**Plasmodium falciparum peptidylprolyl isomerase (PF3D7_0812500) [Q8IAW1]**

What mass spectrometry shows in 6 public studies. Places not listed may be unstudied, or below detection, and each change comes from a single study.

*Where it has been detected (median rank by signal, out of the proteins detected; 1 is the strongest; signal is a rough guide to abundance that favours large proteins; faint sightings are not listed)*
• gametocytes; no. 490 of 4300 (1 study)
• cultured cells; no. 590 of 3800 (2 studies, 560 to 630)
• asexual blood stage (Plasmodium falciparum with Homo sapiens); no. 970 of 5900 (1 study)
• cultured cells (Plasmodium falciparum with Homo sapiens); no. 1600 of 2500 (1 study)

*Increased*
• GID1 knockout vs wild type, in Plasmodium falciparum parasites in cultured human red blood cells, whole cell lysate: 1.9x (n=5)
• GID2 knockout vs wild type, in Plasmodium falciparum parasites in cultured human red blood cells, whole cell lysate: 1.8x (n=5)

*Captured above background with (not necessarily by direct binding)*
• PF3D7_1225200-GFP pull-down vs control beads, in GFP-trap pull-downs from nuclear extract of mixed-stage asexual Plasmodium falciparum 3D7 parasites: 6.2x (n=4)
• PhIL1-BirA-GFP with biotin vs wild-type 3D7 with biotin, in streptavidin pull-downs from Plasmodium falciparum PfPhIL1-BirA-GFP blood-stage parasites vs streptavidin pull-downs from Plasmodium falciparum 3D7 blood-stage parasites: 2.1x (n=2)